**Stmn2 – Stathmin-2 in Rattus norvegicus**

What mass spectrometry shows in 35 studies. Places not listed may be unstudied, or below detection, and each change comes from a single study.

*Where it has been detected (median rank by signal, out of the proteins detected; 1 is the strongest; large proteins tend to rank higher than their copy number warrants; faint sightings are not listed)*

cultured neuronal cells | #390 of 6300 (1 study)
cerebellar white matter | #610 of 4900 (1 study)
spermatocytes | #680 of 4300 (1 study)
heart primordium | #940 of 7200 (1 study)
cerebellum molecular layer | #800 of 5100 (1 study)
spermatids | #820 of 4200 (1 study)
cortical neurons | #770 of 3300 (2 studies, 300 to 1200)
primitive heart tube | #1100 of 7100 (1 study)
brain | #760 of 3200 (5 studies, 300 to 1000)
INS-1E cells | #1400 of 10000 (1 study)
spleen | #770 of 2600 (1 study)
INS-1 832/13 cells | #950 of 3200 (1 study)
neocortex | #980 of 3300 (1 study)
PC12 cells | #1300 of 3600 (3 studies, 740 to 2400)
INS-1 cells | #1600 of 5000 (1 study)
spinal cord | #1900 of 5500 (4 studies, 860 to 3100)
lateral septum | #1800 of 3800 (1 study)
frontal cortex | #2200 of 5800 (2 studies, 1700 to 2800)
hippocampus | #2100 of 4800 (6 studies, 1300 to 4100)
trigeminal ganglion | #2500 of 4800 (1 study)
Sertoli cells | #2400 of 4400 (1 study)
heart | #2900 of 4600 (1 study)
medial prefrontal cortex | #3100 of 4500 (1 study)
neurointermediate lobe of pituitary | #4500 of 7800 (1 study)

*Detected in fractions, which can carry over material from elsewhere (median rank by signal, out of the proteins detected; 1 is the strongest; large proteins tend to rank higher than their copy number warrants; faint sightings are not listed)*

INS-1E cells, cytoplasm | #790 of 6800 (1 study)
INS-1E cells, membranes | #1800 of 9300 (1 study)

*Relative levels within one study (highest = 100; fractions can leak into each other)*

brain 100, spleen 75, testis 53, lung 13, down to kidney 10
fractions of INS-1E cells: cytoplasm 100, whole 35, membranes 23, nucleus 12

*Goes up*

trigeminal ganglia of adult male Sprague-Dawley rats | infraorbital nerve chronic constriction injury (day 7) vs sham | 2.6x (n=3)

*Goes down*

rat INS-1E insulinoma cells | thapsigargin 200 nM (4 h) vs untreated | 2x (n=2)
rat INS-1E insulinoma cells | thapsigargin 200 nM (16 h) vs untreated | 3x (n=2)
rat INS-1E insulinoma cells | thapsigargin 200 nM (24 h) vs untreated | 2.7x (n=2)

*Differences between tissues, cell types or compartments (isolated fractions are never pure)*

Rattus norvegicus INS-1E cells | cytoplasm vs total lysate | 1.9x higher (n=3)
Rattus norvegicus INS-1E cells | membrane fraction vs total lysate | 1.9x lower (n=3)
Rattus norvegicus INS-1E cells | nucleus vs total lysate | 3.1x lower (n=3)
Rattus norvegicus | liver vs brain | quantified only in brain (n=8, technical repeats)